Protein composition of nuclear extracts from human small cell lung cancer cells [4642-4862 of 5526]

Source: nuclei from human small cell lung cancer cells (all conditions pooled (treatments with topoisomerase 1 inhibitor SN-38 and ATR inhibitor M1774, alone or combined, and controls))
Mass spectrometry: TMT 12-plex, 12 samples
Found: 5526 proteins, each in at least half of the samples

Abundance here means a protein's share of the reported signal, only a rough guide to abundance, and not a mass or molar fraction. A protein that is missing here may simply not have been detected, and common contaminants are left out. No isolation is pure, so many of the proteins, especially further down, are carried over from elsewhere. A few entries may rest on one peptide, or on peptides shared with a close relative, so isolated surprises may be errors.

4642. EPHX2 – Bifunctional epoxide hydrolase 2 [8 ppm, known location: cytoplasm and peroxisome]
4643. TAPT1 – Transmembrane anterior posterior transformation protein 1 homolog [8 ppm, known location: cytoplasm and cytoskeleton]
4644. RTN4IP1 – NAD(P)H oxidoreductase RTN4IP1, mitochondrial [8 ppm, known location: mitochondrion]
4645. TMEM94 – Transmembrane protein 94 [8 ppm, known location: endoplasmic reticulum]
4646. NME7 – Nucleoside diphosphate kinase homolog 7 [8 ppm, known location: cytoplasm and cytoskeleton]
4647. SYTL4 – Synaptotagmin-like protein 4 [8 ppm, known location: membrane and cell membrane]
4648. HAX1 – HCLS1-associated protein X-1 [8 ppm, known location: mitochondrion and endoplasmic reticulum]
4649. GGA1 – ADP-ribosylation factor-binding protein GGA1 [8 ppm, known location: Golgi and endosome membrane]
4650. CCDC77 – Coiled-coil domain-containing protein 77 [8 ppm]
4651. GTSF1 – Gametocyte-specific factor 1 [8 ppm, known location: cytoplasm]
4652. POT1 – Protection of telomeres protein 1 [7.9 ppm, known location: nucleus and chromosome]
4653. GMPPB – Mannose-1-phosphate guanylyltransferase catalytic subunit beta [7.9 ppm, known location: cytoplasm]
4654. GABARAP – Gamma-aminobutyric acid receptor-associated protein [7.9 ppm, known location: cytoplasmic vesicle and autophagosome membrane]
4655. MYMK – Protein myomaker [7.9 ppm, known location: cell membrane and Golgi]
4656. TSC2 – Tuberin [7.9 ppm, known location: lysosome and cytoplasm]
4657. RERE – Arginine-glutamic acid dipeptide repeats protein [7.9 ppm, known location: nucleus]
4658. RAB36 – Ras-related protein Rab-36 [7.9 ppm, known location: Golgi]
4659. HDAC9 – Histone deacetylase 9 [7.8 ppm, known location: nucleus]
4660. ITM2B – Integral membrane protein 2B [7.8 ppm, known location: Golgi and cell membrane]
4661. FDPS – Farnesyl pyrophosphate synthase [7.8 ppm, known location: cytoplasm]
4662. OR4K3 – Olfactory receptor 4K3 [7.8 ppm, known location: cell membrane]
4663. PANK1 – Pantothenate kinase 1 [7.8 ppm, known location: cytoplasm and nucleus]
4664. RPS29 – Small ribosomal subunit protein uS14 [7.8 ppm, known location: cytoplasm and cytosol]
4665. LZTS1 – Leucine zipper putative tumor suppressor 1 [7.8 ppm, known location: cytoplasm and cell membrane]
4666. LSM1 – U6 snRNA-associated Sm-like protein LSm1 [7.8 ppm, known location: cytoplasm and p-body]
4667. TGFBRAP1 – Transforming growth factor-beta receptor-associated protein 1 [7.8 ppm, known location: cytoplasm and early endosome]
4668. SDE2 – Splicing regulator SDE2 [7.8 ppm, known location: nucleus and cytoplasm]
4669. KALRN – Kalirin [7.8 ppm, known location: cytoplasm and cytoskeleton]
4670. UQCC3 – Ubiquinol-cytochrome-c reductase complex assembly factor 3 [7.8 ppm, known location: mitochondrion]
4671. LIX1L – LIX1-like protein [7.8 ppm]
4672. DENND11 – DENN domain-containing protein 11 [7.7 ppm]
4673. ZC3H7A – Zinc finger CCCH domain-containing protein 7A [7.7 ppm, known location: nucleus]
4674. HAUS5 – HAUS augmin-like complex subunit 5 [7.7 ppm, known location: cytoplasm and cytoskeleton]
4675. NPM3 – Nucleoplasmin-3 [7.7 ppm, known location: nucleus and nucleolus]
4676. DVL2 – Segment polarity protein dishevelled homolog DVL-2 [7.7 ppm, known location: cell membrane and cytoplasm]
4677. ETFA – Electron transfer flavoprotein subunit alpha, mitochondrial [7.7 ppm, known location: mitochondrion]
4678. OTUD5 – OTU domain-containing protein 5 [7.7 ppm, known location: nucleus]
4679. GNG5 – Guanine nucleotide-binding protein G(I)/G(S)/G(O) subunit gamma-5 [7.7 ppm, known location: cell membrane]
4680. TSR3 – 18S rRNA aminocarboxypropyltransferase [7.7 ppm, known location: cytoplasm]
4681. DYNLT3 – Dynein light chain Tctex-type 3 [7.7 ppm, known location: nucleus and cytoplasm]
4682. R3HDM1 – R3H domain-containing protein 1 [7.7 ppm]
4683. STAT5B – Signal transducer and activator of transcription 5B [7.7 ppm, known location: cytoplasm and nucleus]
4684. MRPS15 – Small ribosomal subunit protein uS15m [7.7 ppm, known location: mitochondrion]
4685. PDCL – Phosducin-like protein [7.7 ppm, known location: cell projection and cilium]
4686. PSAT1 – Phosphoserine aminotransferase [7.6 ppm]
4687. IKBIP – Inhibitor of nuclear factor kappa-B kinase-interacting protein [7.6 ppm, known location: endoplasmic reticulum]
4688. PFDN1 – Prefoldin subunit 1 [7.6 ppm]
4689. CACUL1 – CDK2-associated and cullin domain-containing protein 1 [7.6 ppm]
4690. SMURF2 – E3 ubiquitin-protein ligase SMURF2 [7.6 ppm, known location: nucleus and cytoplasm]
4691. SARAF – Store-operated calcium entry-associated regulatory factor [7.6 ppm, known location: endoplasmic reticulum]
4692. SENP6 – Sentrin-specific protease 6 [7.6 ppm, known location: nucleus]
4693. UBE2H – Ubiquitin-conjugating enzyme E2 H [7.6 ppm]
4694. ATG101 – Autophagy-related protein 101 [7.6 ppm, known location: cytoplasm and preautophagosomal structure]
4695. ATAT1 – Alpha-tubulin N-acetyltransferase 1 [7.6 ppm, known location: cytoplasm and membrane]
4696. INPP5E – Phosphatidylinositol polyphosphate 5-phosphatase type IV [7.5 ppm, known location: cytoplasm and cytoskeleton]
4697. CLSTN2 – Calsyntenin-2 [7.5 ppm, known location: postsynaptic cell membrane and endoplasmic reticulum]
4698. PIGO – GPI ethanolamine phosphate transferase 3, catalytic subunit [7.5 ppm, known location: endoplasmic reticulum]
4699. ANKHD1 – Ankyrin repeat and KH domain-containing protein 1 [7.5 ppm, known location: cytoplasm]
4700. ZDHHC23 – Palmitoyltransferase ZDHHC23 [7.5 ppm, known location: Golgi]
4701. MICU1 – Calcium uptake protein 1, mitochondrial [7.5 ppm, known location: mitochondrion]
4702. LAMTOR2 – Ragulator complex protein LAMTOR2 [7.5 ppm, known location: late endosome membrane and lysosome]
4703. NR3C1 – Glucocorticoid receptor [7.5 ppm, known location: cytoplasm and nucleus]
4704. TUSC3 – Dolichyl-diphosphooligosaccharide--protein glycosyltransferase subunit TUSC3 [7.5 ppm, known location: endoplasmic reticulum]
4705. TTC9C – Tetratricopeptide repeat protein 9C [7.5 ppm]
4706. UBE2L5 – Ubiquitin-conjugating enzyme E2 L5 [7.5 ppm]
4707. EI24 – Etoposide-induced protein 2.4 homolog [7.5 ppm, known location: nucleus and cytoplasm]
4708. NOL12 – Nucleolar protein 12 [7.4 ppm, known location: nucleus and nucleolus]
4709. MAGEE1 – Melanoma-associated antigen E1 [7.4 ppm, known location: cytoplasm and perinuclear region]
4710. TRAM1 – Translocating chain-associated membrane protein 1 [7.4 ppm, known location: endoplasmic reticulum]
4711. CRELD1 – Protein disulfide isomerase CRELD1 [7.4 ppm, known location: membrane]
4712. NOB1 – RNA-binding protein NOB1 [7.4 ppm, known location: nucleus]
4713. AKAP10 – A-kinase anchor protein 10, mitochondrial [7.4 ppm, known location: mitochondrion and membrane]
4714. NIN – Ninein [7.4 ppm, known location: cytoplasm and cytoskeleton]
4715. IP6K1 – Inositol hexakisphosphate kinase 1 [7.4 ppm, known location: cytoplasm and nucleus]
4716. ERO1B – ERO1-like protein beta [7.4 ppm, known location: endoplasmic reticulum]
4717. SUMO3 – Small ubiquitin-related modifier 3 [7.4 ppm, known location: cytoplasm and nucleus]
4718. TRABD – TraB domain-containing protein [7.4 ppm]
4719. CTTNBP2NL – CTTNBP2 N-terminal-like protein [7.3 ppm, known location: cell projection and lamellipodium]
4720. SEC24A – Protein transport protein Sec24A [7.3 ppm, known location: cytoplasmic vesicle and copii-coated vesicle membrane]
4721. MIDEAS – Mitotic deacetylase-associated SANT domain protein [7.3 ppm, known location: nucleus]
4722. CLIP2 – CAP-Gly domain-containing linker protein 2 [7.3 ppm, known location: cytoplasm and cytoskeleton]
4723. MSMO1 – Methylsterol monooxygenase 1 [7.3 ppm, known location: endoplasmic reticulum]
4724. JUNB – Transcription factor JunB [7.3 ppm, known location: nucleus]
4725. DHX29 – ATP-dependent RNA helicase DHX29 [7.3 ppm, known location: cytoplasm]
4726. FXN – Frataxin, mitochondrial [7.3 ppm, known location: mitochondrion and cytoplasm]
4727. EIF2B3 – Translation initiation factor eIF2B subunit gamma [7.2 ppm, known location: cytoplasm and cytosol]
4728. GALE – UDP-glucose 4-epimerase [7.2 ppm]
4729. SSNA1 – Microtubule nucleation factor SSNA1 [7.2 ppm, known location: nucleus and cytoplasm]
4730. COMMD5 – COMM domain-containing protein 5 [7.2 ppm, known location: cytoplasm and nucleus]
4731. INTS5 – Integrator complex subunit 5 [7.2 ppm, known location: nucleus and cytoplasm]
4732. NDRG3 – Protein NDRG3 [7.2 ppm]
4733. TSEN34 – tRNA-splicing endonuclease subunit Sen34 [7.2 ppm, known location: nucleus and nucleolus]
4734. DLG5 – Disks large homolog 5 [7.2 ppm, known location: cell junction and cell membrane]
4735. ZNF652 – Zinc finger protein 652 [7.2 ppm, known location: nucleus]
4736. TDP2 – Tyrosyl-DNA phosphodiesterase 2 [7.2 ppm, known location: nucleus and pml body]
4737. CSK – Tyrosine-protein kinase CSK [7.2 ppm, known location: cytoplasm and cell membrane]
4738. SPAG1 – Sperm-associated antigen 1 [7.2 ppm, known location: cytoplasm and dynein axonemal particle]
4739. TMEM176A – Transmembrane protein 176A [7.1 ppm, known location: membrane]
4740. ATN1 – Atrophin-1 [7.1 ppm, known location: nucleus and cytoplasm]
4741. FAM171A2 – Protein FAM171A2 [7.1 ppm, known location: membrane]
4742. RYBP – RING1 and YY1-binding protein [7.1 ppm, known location: nucleus and cytoplasm]
4743. SIX4 – Homeobox protein SIX4 [7.1 ppm, known location: nucleus and cytoplasm]
4744. DNAJC5 – DnaJ homolog subfamily C member 5 [7.1 ppm, known location: cytoplasm and cytosol]
4745. TUT4 – Terminal uridylyltransferase 4 [7.1 ppm, known location: nucleus and cytoplasm]
4746. MGRN1 – E3 ubiquitin-protein ligase MGRN1 [7.1 ppm, known location: early endosome and cytoplasm]
4747. NT5C – 5'(3')-deoxyribonucleotidase, cytosolic type [7.1 ppm, known location: cytoplasm]
4748. LETMD1 – LETM1 domain-containing protein 1 [7.1 ppm, known location: mitochondrion and nucleus]
4749. SMCR8 – Guanine nucleotide exchange protein SMCR8 [7.1 ppm, known location: cytoplasm and nucleus]
4750. LTV1 – Protein LTV1 homolog [7.1 ppm, known location: cytoplasm]
4751. RPUSD4 – Pseudouridylate synthase RPUSD4, mitochondrial [7.1 ppm, known location: mitochondrion and nucleus]
4752. AGAP1 – Arf-GAP with GTPase, ANK repeat and PH domain-containing protein 1 [7.1 ppm, known location: cytoplasm]
4753. ENOPH1 – Enolase-phosphatase E1 [7 ppm, known location: cytoplasm and nucleus]
4754. ABCA3 – Phospholipid-transporting ATPase ABCA3 [7 ppm, known location: endosome and multivesicular body membrane]
4755. BLOC1S3 – Biogenesis of lysosome-related organelles complex 1 subunit 3 [7 ppm, known location: cytoplasm]
4756. C19orf47 – Uncharacterized protein C19orf47 [7 ppm]
4757. SFT2D2 – Vesicle transport protein SFT2B [7 ppm, known location: membrane]
4758. GAPVD1 – GTPase-activating protein and VPS9 domain-containing protein 1 [7 ppm, known location: membrane and endosome]
4759. SNAP47 – Synaptosomal-associated protein 47 [7 ppm, known location: endomembrane system and cytoplasm]
4760. PSMB6 – Proteasome subunit beta type-6 [7 ppm, known location: cytoplasm and nucleus]
4761. GOLGA4 – Golgin subfamily A member 4 [7 ppm, known location: cytoplasm and Golgi]
4762. AUTS2 – Autism susceptibility gene 2 protein [7 ppm, known location: nucleus and cytoplasm]
4763. SLC25A46 – Mitochondrial outer membrane protein SLC25A46 [7 ppm, known location: mitochondrion]
4764. MINK1 – Misshapen-like kinase 1 [7 ppm, known location: cytoplasm and postsynaptic density]
4765. AUH – Methylglutaconyl-CoA hydratase, mitochondrial [7 ppm, known location: mitochondrion]
4766. SNX30 – Sorting nexin-30 [6.9 ppm, known location: early endosome membrane]
4767. CTIF – CBP80/20-dependent translation initiation factor [6.9 ppm, known location: cytoplasm and perinuclear region]
4768. TANC1 – Protein TANC1 [6.9 ppm, known location: postsynaptic density]
4769. S100A8 – Protein S100-A8 [6.9 ppm, known location: secreted and cytoplasm]
4770. SLIT3 – Slit homolog 3 protein [6.9 ppm, known location: secreted]
4771. NEFM – Neurofilament medium polypeptide [6.9 ppm, known location: cytoplasm and cytoskeleton]
4772. MTG2 – Mitochondrial ribosome-associated GTPase 2 [6.9 ppm, known location: mitochondrion]
4773. VPS26A – Vacuolar protein sorting-associated protein 26A [6.9 ppm, known location: cytoplasm and endosome membrane]
4774. CENPT – Centromere protein T [6.9 ppm, known location: nucleus and chromosome]
4775. COG1 – Conserved oligomeric Golgi complex subunit 1 [6.9 ppm, known location: Golgi]
4776. TUBB8 – Tubulin beta-8 chain [6.9 ppm, known location: cytoplasm and cytoskeleton]
4777. MAST1 – Microtubule-associated serine/threonine-protein kinase 1 [6.8 ppm, known location: cell membrane and cytoplasm]
4778. VRK3 – Serine/threonine-protein kinase VRK3 [6.8 ppm, known location: nucleus and cytoplasm]
4779. NOMO2 – BOS complex subunit NOMO2 [6.8 ppm, known location: endoplasmic reticulum]
4780. LRRC57 – Leucine-rich repeat-containing protein 57 [6.8 ppm, known location: membrane]
4781. VAMP8 – Vesicle-associated membrane protein 8 [6.8 ppm, known location: lysosome and early endosome membrane]
4782. PURA – Transcriptional activator protein Pur-alpha [6.8 ppm, known location: nucleus]
4783. MED6 – Mediator of RNA polymerase II transcription subunit 6 [6.8 ppm, known location: nucleus]
4784. BRSK2 – Serine/threonine-protein kinase BRSK2 [6.8 ppm, known location: cytoplasm and cytoskeleton]
4785. SCAI – Protein SCAI [6.8 ppm, known location: membrane and nucleus]
4786. DMAC2 – Distal membrane-arm assembly complex protein 2 [6.8 ppm, known location: mitochondrion]
4787. RPP38 – Ribonuclease P protein subunit p38 [6.7 ppm, known location: nucleus and nucleolus]
4788. SCAPER – S phase cyclin A-associated protein in the endoplasmic reticulum [6.7 ppm, known location: endoplasmic reticulum and nucleus]
4789. ARPIN – Arpin [6.7 ppm, known location: cell projection and lamellipodium]
4790. MTNAP1 – Mitochondrial nucleoid-associated protein 1 [6.7 ppm, known location: mitochondrion]
4791. HIC2 – Hypermethylated in cancer 2 protein [6.7 ppm, known location: nucleus]
4792. KNTC1 – Kinetochore-associated protein 1 [6.7 ppm, known location: cytoplasm and nucleus]
4793. PXMP2 – Peroxisomal membrane protein 2 [6.7 ppm, known location: peroxisome]
4794. ZNF605 – Zinc finger protein 605 [6.6 ppm, known location: nucleus]
4795. TSSC4 – U5 small nuclear ribonucleoprotein TSSC4 [6.6 ppm, known location: nucleus and cytoplasm]
4796. DOCK1 – Dedicator of cytokinesis protein 1 [6.6 ppm, known location: cytoplasm and membrane]
4797. TMEM263 – Transmembrane protein 263 [6.6 ppm, known location: membrane]
4798. MAEA – E3 ubiquitin-protein transferase MAEA [6.6 ppm, known location: cytoplasm and nucleus]
4799. GPC2 – Glypican-2 [6.6 ppm, known location: cell membrane and secreted]
4800. APTX – Aprataxin [6.6 ppm, known location: nucleus and nucleoplasm]
4801. ATP6V1C2 – V-type proton ATPase subunit C 2 [6.6 ppm]
4802. SLC12A7 – Solute carrier family 12 member 7 [6.6 ppm, known location: cell membrane]
4803. FANCF – Fanconi anemia group F protein [6.6 ppm, known location: nucleus]
4804. KLF13 – Krueppel-like factor 13 [6.6 ppm, known location: nucleus]
4805. DAAM1 – Disheveled-associated activator of morphogenesis 1 [6.6 ppm, known location: cytoplasm and cytoskeleton]
4806. ZNHIT1 – Zinc finger HIT domain-containing protein 1 [6.6 ppm, known location: nucleus]
4807. COX18 – Cytochrome c oxidase assembly protein COX18, mitochondrial [6.5 ppm, known location: mitochondrion]
4808. INO80 – Chromatin-remodeling ATPase INO80 [6.5 ppm, known location: cytoplasm and nucleus]
4809. CKM – Creatine kinase M-type [6.5 ppm, known location: cytoplasm]
4810. RARS2 – Probable arginine--tRNA ligase, mitochondrial [6.5 ppm, known location: mitochondrion]
4811. EPHA7 – Ephrin type-A receptor 7 [6.5 ppm, known location: cell membrane]
4812. ACD – Adrenocortical dysplasia protein homolog [6.5 ppm, known location: nucleus and chromosome]
4813. ZFHX3 – Zinc finger homeobox protein 3 [6.5 ppm, known location: nucleus and cytoplasm]
4814. VMA22 – Vacuolar ATPase assembly protein VMA22 [6.5 ppm, known location: endosome and lysosome]
4815. SLC39A14 – Metal cation symporter ZIP14 [6.5 ppm, known location: cell membrane and apical cell membrane]
4816. SH2D7 – SH2 domain-containing protein 7 [6.5 ppm]
4817. BTN2A1 – Butyrophilin subfamily 2 member A1 [6.5 ppm, known location: membrane]
4818. FOXRED2 – FAD-dependent oxidoreductase domain-containing protein 2 [6.5 ppm, known location: endoplasmic reticulum]
4819. ADPRS – ADP-ribosylhydrolase ARH3 [6.5 ppm, known location: nucleus and cytoplasm]
4820. DNM3 – Dynamin-3 [6.5 ppm, known location: cytoplasm and cytoskeleton]
4821. ERCC2 – General transcription and DNA repair factor IIH helicase subunit XPD [6.5 ppm, known location: nucleus and cytoplasm]
4822. FGD3 – FYVE, RhoGEF and PH domain-containing protein 3 [6.5 ppm, known location: cytoplasm and cytoskeleton]
4823. MYBL2 – Myb-related protein B [6.5 ppm, known location: nucleus]
4824. RABGAP1 – Rab GTPase-activating protein 1 [6.5 ppm, known location: cytoplasm and cytosol]
4825. BDP1 – Transcription factor TFIIIB component B'' homolog [6.5 ppm, known location: nucleus]
4826. AP2S1 – AP-2 complex subunit sigma [6.5 ppm, known location: cell membrane and membrane]
4827. MDP1 – Magnesium-dependent phosphatase 1 [6.4 ppm]
4828. PINX1 – PIN2/TERF1-interacting telomerase inhibitor 1 [6.4 ppm, known location: nucleus and nucleolus]
4829. IMPACT – Protein IMPACT [6.4 ppm, known location: cytoplasm]
4830. LACTB – Serine beta-lactamase-like protein LACTB, mitochondrial [6.4 ppm, known location: mitochondrion]
4831. MSL2 – E3 ubiquitin-protein ligase MSL2 [6.4 ppm, known location: nucleus and chromosome]
4832. TULP3 – Tubby-related protein 3 [6.4 ppm, known location: nucleus and cell membrane]
4833. PIR – Pirin [6.4 ppm, known location: nucleus and cytoplasm]
4834. MLLT1 – Protein ENL [6.4 ppm, known location: nucleus]
4835. CREB1 – Cyclic AMP-responsive element-binding protein 1 [6.4 ppm, known location: nucleus]
4836. RFX7 – DNA-binding protein RFX7 [6.4 ppm, known location: nucleus]
4837. TLK1 – Serine/threonine-protein kinase tousled-like 1 [6.4 ppm, known location: nucleus]
4838. TYSND1 – Peroxisomal leader peptide-processing protease [6.4 ppm, known location: peroxisome]
4839. SNAP29 – Synaptosomal-associated protein 29 [6.4 ppm, known location: cytoplasm and Golgi]
4840. UBE2R2 – Ubiquitin-conjugating enzyme E2 R2 [6.3 ppm]
4841. STRIP1 – Striatin-interacting protein 1 [6.3 ppm, known location: cytoplasm]
4842. ARL2 – ADP-ribosylation factor-like protein 2 [6.3 ppm, known location: mitochondrion and cytoplasm]
4843. SLC38A1 – Sodium-coupled neutral amino acid symporter 1 [6.3 ppm, known location: cell membrane]
4844. OSBPL2 – Oxysterol-binding protein-related protein 2 [6.3 ppm, known location: cytoplasm and cytosol]
4845. RPL39 – Large ribosomal subunit protein eL39 [6.3 ppm, known location: cytoplasm]
4846. CCDC127 – Coiled-coil domain-containing protein 127 [6.3 ppm]
4847. CCDC126 – Coiled-coil domain-containing protein 126 [6.3 ppm, known location: secreted]
4848. HAUS3 – HAUS augmin-like complex subunit 3 [6.3 ppm, known location: cytoplasm and cytoskeleton]
4849. ARF1 – ADP-ribosylation factor 1 [6.3 ppm, known location: Golgi and synapse]
4850. ARMC5 – Armadillo repeat-containing protein 5 [6.3 ppm, known location: nucleus and chromosome]
4851. RETREG2 – Reticulophagy regulator 2 [6.3 ppm, known location: endoplasmic reticulum]
4852. MRPS24 – Small ribosomal subunit protein uS3m [6.3 ppm, known location: mitochondrion]
4853. UBXN6 – UBX domain-containing protein 6 [6.3 ppm, known location: cytoplasm and cytosol]
4854. ZNF446 – Zinc finger protein 446 [6.3 ppm, known location: nucleus]
4855. CBX2 – Chromobox protein homolog 2 [6.3 ppm, known location: nucleus and chromosome]
4856. PKNOX1 – Homeobox protein PKNOX1 [6.3 ppm, known location: nucleus]
4857. USP34 – Ubiquitin carboxyl-terminal hydrolase 34 [6.3 ppm]
4858. PLXND1 – Plexin-D1 [6.2 ppm, known location: cell membrane and cell projection]
4859. MTMR6 – Phosphatidylinositol-3,5-bisphosphate 3-phosphatase MTMR6 [6.2 ppm, known location: cytoplasm and endoplasmic reticulum]
4860. FAM89A – Protein FAM89A [6.2 ppm]
4861. BCL2L11 – Bcl-2-like protein 11 [6.2 ppm, known location: endomembrane system and mitochondrion]
4862. FUCA2 – Plasma alpha-L-fucosidase [6.2 ppm, known location: secreted]